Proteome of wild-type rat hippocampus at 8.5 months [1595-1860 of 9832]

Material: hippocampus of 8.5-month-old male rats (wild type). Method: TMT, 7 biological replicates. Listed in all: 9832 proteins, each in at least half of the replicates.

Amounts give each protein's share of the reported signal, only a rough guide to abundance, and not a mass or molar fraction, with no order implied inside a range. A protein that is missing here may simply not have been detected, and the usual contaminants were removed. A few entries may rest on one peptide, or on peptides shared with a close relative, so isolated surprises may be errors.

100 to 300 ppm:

| symbol | description |
| --- | --- |
| Abca1 | ATP binding cassette subfamily A member 1 |
| Acp6 | Acid phosphatase 6, lysophosphatidic |
| Adam11 | ADAM metallopeptidase domain 11 |
| Adgrl3 | Adhesion G protein-coupled receptor L3 |
| Adprs | ADP-ribosylhydrolase ARH3 |
| Ago1 | Protein argonaute-1 |
| Aifm3 | Apoptosis-inducing factor 3 |
| Akap9 | A-kinase anchoring protein 9 |
| Ampd3 | AMP deaminase |
| Apc | Adenomatous polyposis coli protein |
| Api5 | Apoptosis inhibitor 5 |
| Apoo | MICOS complex subunit |
| Aqp4 | Aquaporin-4 |
| Arhgef11 | Rho guanine nucleotide exchange factor 11 |
| Armc10 | Armadillo repeat-containing protein 10 |
| Aspa | Aspartoacylase |
| Atp2b4 | Plasma membrane calcium-transporting ATPase 4 |
| Atp5f1e | ATP synthase F(1) complex subunit epsilon, mitochondrial |
| Atp9a | Phospholipid-transporting ATPase |
| Bag6 | Large proline-rich protein BAG6 |
| Bclaf1 | BCL2-associated transcription factor 1, isoform CRA_a |
| Bsg | Basigin |
| Btbd8 | BTB/POZ domain-containing protein 8 |
| Cacnb2 | Voltage-dependent L-type calcium channel subunit beta-2 |
| Cadm4 | Cell adhesion molecule 4 |
| Calcoco1 | Calcium-binding and coiled-coil domain-containing protein 1 |
| Capns1 | Calpain, small subunit 1 |
| Capza1 | F-actin-capping protein subunit alpha-1 |
| Cbx3 | Chromobox 3 |
| Ccdc22 | Coiled-coil domain-containing protein 22 |
| Ccdc6 | Coiled-coil domain containing 6 |
| Ccdc93 | Coiled-coil domain-containing protein 93 |
| Cd59 | CD59 glycoprotein |
| Cdc42bpa | Serine/threonine-protein kinase MRCK alpha |
| Cds2 | Phosphatidate cytidylyltransferase 2 |
| Chmp3 | Charged multivesicular body protein 3 |
| Cnr1 | Cannabinoid receptor 1 |
| Cox7a2 | Cytochrome c oxidase subunit 7A2, mitochondrial |
| Cox7c | Cytochrome c oxidase subunit 7C, mitochondrial |
| Cp | Ceruloplasmin |
| Cpt1c | Palmitoyl thioesterase CPT1C |
| Cpt2 | Carnitine O-palmitoyltransferase 2, mitochondrial |
| Crkl | Crk-like protein |
| Cryab | Alpha-crystallin B chain |
| Csnk2b | Casein kinase II subunit beta |
| Cyb5r1 | NADH-cytochrome b5 reductase |
| Ddost | Dolichyl-diphosphooligosaccharide--protein glycosyltransferase 48 kDa subunit |
| Ddt | D-dopachrome decarboxylase |
| Ddx46 | Probable ATP-dependent RNA helicase DDX46 |
| Decr1 | 2,4-dienoyl-CoA reductase [(3E)-enoyl-CoA-producing], mitochondrial |
| Dgkq | Diacylglycerol kinase theta |
| Dnajb1 | DnaJ (Hsp40) homolog, subfamily B, member 1 (Predicted), isoform CRA_b |
| Dnajc3 | DnaJ homolog subfamily C member 3 |
| Drg2 | Developmentally regulated GTP binding protein 2 |
| Echdc1 | Ethylmalonyl-CoA decarboxylase |
| Eftud2 | 116 kDa U5 small nuclear ribonucleoprotein component |
| Ehbp1 | EH domain binding protein 1 |
| Eif3e | Eukaryotic translation initiation factor 3 subunit E |
| Eif3g | Eukaryotic translation initiation factor 3 subunit G |
| Eif4a3 | Eukaryotic initiation factor 4A-III |
| Elp3 | Elongator complex protein 3 |
| Emc1 | ER membrane protein complex subunit 1 |
| Eml2 | Echinoderm microtubule-associated protein-like 2 |
| Eri3 | ERI1 exoribonuclease family member 3 |
| Ermn | Ermin |
| Etf1 | Eukaryotic peptide chain release factor subunit 1 |
| Exoc3 | Exocyst complex component 3 |
| Fahd1 | Oxaloacetate tautomerase FAHD1, mitochondrial |
| Fam120b | Family with sequence similarity 120 member B |
| Fam136a | Protein FAM136A |
| Fbxl16 | F-box/LRR-repeat protein 16 |
| Fbxo2 |  |
| Fdxr | NADPH:adrenodoxin oxidoreductase, mitochondrial |
| Flii | Protein flightless-1 homolog |
| Fmnl1 | Formin-like 1 |
| Fn3krp | protein-ribulosamine 3-kinase |
| Fsd1l | Fibronectin type III and SPRY domain containing 1-like |
| Fus | Fus RNA binding protein |
| G3bp2 | Ras GTPase-activating protein-binding protein 2 |
| Gabarapl2 | Gamma-aminobutyric acid receptor-associated protein-like 2 |
| Gabrb1 | Gamma-aminobutyric acid receptor subunit beta-1 |
| Gas7 | Growth arrest-specific protein 7 |
| Gclc | Glutamate--cysteine ligase catalytic subunit |
| Gga3 | ADP-ribosylation factor-binding protein GGA3 |
| GLTP | Glycolipid transfer protein |
| Gnpda2 | Glucosamine-6-phosphate deaminase 2 |
| Gpc4 | Glypican 4 |
| Gsr | glutathione-disulfide reductase |
| Gstz1 | Maleylacetoacetate isomerase |
| Gucy1b1 | Guanylate cyclase soluble subunit beta-1 |
| Hacd3 | Very-long-chain (3R)-3-hydroxyacyl-CoA dehydratase |
| Hbs1l | HBS1-like protein |
| Hcfc1 | Host cell factor 1 |
| Hdac6 | Protein deacetylase HDAC6 |
| Hdgf | Hepatoma-derived growth factor |
| Hebp1 | Heme-binding protein 1 |
| Hexb | Beta-hexosaminidase subunit beta |
| Hmox2 | Heme oxygenase 2 |
| Hnrnpf | Heterogeneous nuclear ribonucleoprotein F |
| Hnrnpll | Heterogeneous nuclear ribonucleoprotein L-like |
| Hnrnpul1 | Heterogeneous nuclear ribonucleoprotein U-like 1 |
| Hsd17b12 | Very-long-chain 3-oxoacyl-CoA reductase |
| Iah1 | Isoamyl acetate-hydrolyzing esterase 1 homolog |
| Ica1 | Islet cell autoantigen 1 |
| Ide | Insulin-degrading enzyme |
| Inpp1 |  |
| Inpp5j | Phosphatidylinositol 4,5-bisphosphate 5-phosphatase A |
| Ipo4 | Importin 4 |
| Itgb1 | Integrin beta |
| Jph3 | Junctophilin |
| Kcna2 | Potassium voltage-gated channel subfamily A member 2 |
| Khdrbs1 | KH domain-containing, RNA-binding, signal transduction-associated protein 1 |
| Kndc1 | Kinase non-catalytic C-lobe domain-containing protein 1 |
| Lactb | Serine beta-lactamase-like protein LACTB, mitochondrial |
| Larp1 | La ribonucleoprotein 1, translational regulator |
| Lcmt1 | [phosphatase 2A protein]-leucine-carboxy methyltransferase |
| Lgalsl | Galectin |
| Lnpep | Leucyl-cystinyl aminopeptidase |
| LOC100362366 | Small ribosomal subunit protein eS17 |
| Lrrc8a | Volume-regulated anion channel subunit LRRC8A |
| Macroh2a1 | Core histone macro-H2A.1 |
| Man2c1 | Alpha-mannosidase 2C1 |
| Mark2 | Serine/threonine-protein kinase MARK2 |
| Mat2a | S-adenosylmethionine synthase |
| Mccc1 | Methylcrotonoyl-CoA carboxylase subunit alpha, mitochondrial |
| Mecp2 | Methyl-CpG-binding protein 2 |
| Mesd | LRP chaperone MESD |
| Mob4 | MOB-like protein phocein |
| Mpdz | Multiple PDZ domain protein |
| Mt-nd5 | NADH-ubiquinone oxidoreductase chain 5 |
| Mta2 | Metastasis-associated gene family, member 2 |
| Mtch1 | Mitochondrial carrier homolog 1 |
| Mtch2 | Mitochondrial carrier 2 |
| Mtdh | Protein LYRIC |
| Mtmr6 | Phosphatidylinositol-3,5-bisphosphate 3-phosphatase MTMR6 |
| Mtx1 | Metaxin-1 |
| Nap1l4 | Nucleosome assembly protein 1-like 4 |
| Naxe | NAD(P)H-hydrate epimerase |
| Ncald | Neurocalcin-delta |
| Nceh1 | Neutral cholesterol ester hydrolase 1 |
| Ndrg1 | Protein NDRG1 |
| Ndufab1 | Acyl carrier protein |
| Ndufb11 | NADH dehydrogenase [ubiquinone] 1 beta subcomplex subunit 11, mitochondrial |
| Ndufb3 |  |
| Ndufb5 | NADH dehydrogenase [ubiquinone] 1 beta subcomplex subunit 5, mitochondrial |
| Ndufb7 | NADH dehydrogenase [ubiquinone] 1 beta subcomplex subunit 7 |
| Ndufb9 | NADH dehydrogenase [ubiquinone] 1 beta subcomplex subunit 9 |
| Ndufs6 | NADH dehydrogenase [ubiquinone] iron-sulfur protein 6, mitochondrial |
| Neo1 | Neogenin |
| Ngef | Ephexin-1 |
| Nit1 | Deaminated glutathione amidase |
| Nlgn2 | Neuroligin-2 |
| Nlrx1 | NLR family member X1 |
| Nova2 | NOVA alternative splicing regulator 2 |
| Nrdc | Nardilysin |
| Nt5c2 | Cytosolic purine 5'-nucleotidase |
| Oplah | 5-oxoprolinase |
| Pacs2 | Phosphofurin acidic cluster sorting protein 2 |
| Palm2 |  |
| Pde1b | Dual specificity calcium/calmodulin-dependent 3',5'-cyclic nucleotide phosphodiesterase 1B |
| Pdlim5 | PDZ and LIM domain protein 5 |
| Pgp | Glycerol-3-phosphate phosphatase |
| Pikfyve | 1-phosphatidylinositol 3-phosphate 5-kinase |
| Pin1 | Peptidyl-prolyl cis-trans isomerase |
| Pip4k2a | Phosphatidylinositol 5-phosphate 4-kinase type-2 alpha |
| Pitrm1 | Presequence protease, mitochondrial |
| Plpbp | Pyridoxal phosphate homeostasis protein |
| Pmpca |  |
| Pnpla8 | Calcium-independent phospholipase A2-gamma |
| Pnpt1 | Polyribonucleotide nucleotidyltransferase 1, mitochondrial |
| Ppm1b |  |
| Ppp6c | Serine/threonine-protein phosphatase 6 catalytic subunit |
| Ppp6r3 | Protein phosphatase 6, regulatory subunit 3 |
| Prex2 | Phosphatidylinositol 3,4,5-trisphosphate-dependent Rac exchanger 2 protein |
| Prkaa1 | 5'-AMP-activated protein kinase catalytic subunit alpha-1 |
| Prkacb | cAMP-dependent protein kinase catalytic subunit beta |
| Prkag2 | Protein kinase AMP-activated non-catalytic subunit gamma 2 |
| Prkar1b | cAMP-dependent protein kinase type I-beta regulatory subunit |
| Prpf19 | Pre-mRNA-processing factor 19 |
| Prune1 | Exopolyphosphatase PRUNE1 |
| Psmb1 | Proteasome subunit beta |
| Psmb2 | Proteasome subunit beta type-2 |
| Psmb7 | Proteasome subunit beta type-7 |
| Ptpn9 | Tyrosine-protein phosphatase non-receptor type 9 |
| Ptprn2 | Receptor-type tyrosine-protein phosphatase N2 |
| Qars1 | Glutamine--tRNA ligase |
| Ralbp1 | RalA-binding protein 1 |
| Rap1gap | Rap1 GTPase-activating protein |
| Rap1gap2 | RAP1 GTPase activating protein 2 |
| Rap2c | Ras-related protein Rap-2 |
| Rasa3 | Ras GTPase-activating protein 3 |
| Rasgrp1 | RAS guanyl-releasing protein 1 |
| Rb1cc1 | RB1-inducible coiled-coil protein 1 |
| Rheb | GTP-binding protein Rheb |
| Ric8a | Chaperone Ric-8A |
| Rimbp2 | RIMS binding protein 2 |
| Rnf214 | Ring finger protein 214 |
| Rpl14 | Large ribosomal subunit protein eL14 |
| Rpl15 | Large ribosomal subunit protein eL15 |
| Rpl23 | Large ribosomal subunit protein uL14 |
| Rpl26 | Large ribosomal subunit protein uL24 |
| Rpl29 | Large ribosomal subunit protein eL29 |
| Rpl31 | Large ribosomal subunit protein eL31 |
| Rps12l1 | 40S ribosomal protein S12 |
| Rtraf | RNA transcription, translation and transport factor protein |
| Ruvbl2 | RuvB-like helicase |
| Scfd1 | Sec1 family domain-containing protein 1 |
| Scyl2 | SCY1-like protein 2 |
| Selenbp1 | Methanethiol oxidase |
| Sez6l | Seizure 6-like protein |
| Sgsm1 | Small G protein signaling modulator 1 |
| Skic2 | SKI2 subunit of superkiller complex |
| Slc25a23 | Mitochondrial adenyl nucleotide antiporter SLC25A23 |
| Slc27a4 | Arachidonate--CoA ligase |
| Slc30a3 | Probable proton-coupled zinc antiporter SLC30A3 |
| Slc30a9 |  |
| Slc44a1 | Choline transporter-like protein |
| Slc6a17 | Sodium-dependent neutral amino acid transporter SLC6A17 |
| Smarca5 |  |
| Smpd3 | Sphingomyelin phosphodiesterase 3 |
| Snta1 | Alpha-1-syntrophin |
| Sntb1 | Beta-1-syntrophin |
| Snx12 |  |
| Snx30 | Sorting nexin-30 |
| Snx6 | Sorting nexin |
| Sord | Sorbitol dehydrogenase |
| Spg7 | Mitochondrial inner membrane m-AAA protease component paraplegin |
| Src | Proto-oncogene tyrosine-protein kinase Src |
| Srp54 | Signal recognition particle subunit SRP54 |
| Srp68 | Signal recognition particle subunit SRP68 |
| Srrm2 | Serine/arginine repetitive matrix 2 |
| Srsf3 |  |
| Stx12 | Syntaxin-12 |
| Stxbp6 | Syntaxin-binding protein 6 |
| Sult4a1 | Sulfotransferase 4A1 |
| Syap1 | Synapse-associated protein 1 |
| Syt12 | Synaptotagmin-12 |
| Tars2 | Threonine--tRNA ligase, mitochondrial |
| Tbce | Tubulin-specific chaperone E |
| Tcp11l1 | T-complex 11 like 1 |
| Tenm2 | Teneurin-2 |
| Tfg | TRK-fused gene protein |
| Thsd7a | Thrombospondin type-1 domain-containing protein 7A |
| Tob2 |  |
| Tpd52l2 | Tumor protein D54 |
| Tpm4 | Tropomyosin alpha-4 chain |
| Trim46 | Tripartite motif-containing protein 46 |
| Trim9 | E3 ubiquitin-protein ligase TRIM9 |
| Tsg101 | Tumor susceptibility gene 101 protein |
| Ttc7b |  |
| U2af2 | Splicing factor U2AF subunit |
| Uba5 | Ubiquitin-like modifier-activating enzyme 5 |
| Ubap2l |  |
| Ube3c | Ubiquitin-protein ligase E3C |
| Ube4b | Ubiquitin conjugation factor E4 |
| Usp24 | ubiquitinyl hydrolase 1 |
| Vat1l | Vesicle amine transport 1-like |
| Vbp1 |  |
| Vps11 | Vacuolar protein sorting-associated protein 11 homolog |
| Vps18 | Vacuolar protein sorting-associated protein 18 homolog |
| Vps52 | Vacuolar protein sorting-associated protein 52 homolog |
| Vta1 | Vesicle trafficking 1 |
| Washc2 | WASH complex subunit 2 |
| Washc5 | WASH complex subunit 5 |
| Yjefn3 | YjeF N-terminal domain containing 3 |
| Zc2hc1a | Zinc finger C2HC domain-containing protein 1A |